Arabidopsis thaliana MAP2B, Methionine aminopeptidase 2B

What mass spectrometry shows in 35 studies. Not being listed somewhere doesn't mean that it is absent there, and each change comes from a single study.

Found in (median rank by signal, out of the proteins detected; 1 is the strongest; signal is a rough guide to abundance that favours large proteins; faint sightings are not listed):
• mature pollen: rank 800 of 3700 (1 study)
• cell suspension culture: rank 1100 of 4800 (1 study)
• rosette: rank 1300 of 2500 (1 study)
• embryo: rank 1100 of 1900 (1 study)
• seed: rank 2500 of 7800 (1 study)
• root: rank 2200 of 5700 (6 studies, 870 to 4200)
• leaf: rank 2000 of 4300 (1 study)
• shoot: rank 2300 of 5200 (4 studies, 1700 to 3400)
• leaf epidermis (Arabidopsis thaliana with Fusarium graminearum): rank 2000 of 3600 (1 study)
• seedling: rank 2400 of 5000 (10 studies, middle half 1800 to 2600)
• whole plant: rank 2400 of 4600 (5 studies, 1900 to 3000)
• cultured cells: rank 2100 of 3500 (3 studies, 1800 to 2300)

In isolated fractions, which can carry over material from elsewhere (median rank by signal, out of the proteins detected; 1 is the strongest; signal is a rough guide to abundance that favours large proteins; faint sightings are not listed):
• cell suspension culture, soluble fraction: rank 790 of 6000 (1 study)

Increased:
• phosphate vs phosphate-starved, in Arabidopsis thaliana suspension cell cultures: 1.5-fold (n=4)
• 72 h white light vs 0 h (etiolated), in whole seedlings of Arabidopsis thaliana Col-0 grown 3 days in the dark: 1.7-fold (n=3)

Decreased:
• pNHP1 line vs wild type, in leaves of 28-day-old Arabidopsis thaliana plants: 2.7-fold (n=3)
• pNHP2 line vs wild type, in leaves of 28-day-old Arabidopsis thaliana plants: 3.6-fold (n=3)
• light-grown vs dark-grown, in Arabidopsis thaliana cell suspension cultures: 1.5-fold (n=4)
• carbon starvation vs control with carbon, in Arabidopsis thaliana Col-0 plants: 2.2-fold (n=4)

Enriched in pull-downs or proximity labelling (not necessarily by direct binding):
• AtGRP7 RNA bait pull-down vs empty beads, in AtGRP7 RNA-bait pull-downs from nuclear protein extract of Arabidopsis thaliana seedlings vs empty-bead pull-downs from nuclear protein extract of Arabidopsis thaliana seedlings: 3-fold (n=4)

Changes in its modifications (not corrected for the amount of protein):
• K309 ubiquitination (K-ε-GG) (Q56Y85): dexamethasone (10 µM, 6 h, VND7 induction) vs mock, in VND7-VP16-GR line, in 10-day-old Arabidopsis thaliana seedlings: 2.3-fold lower (n=4)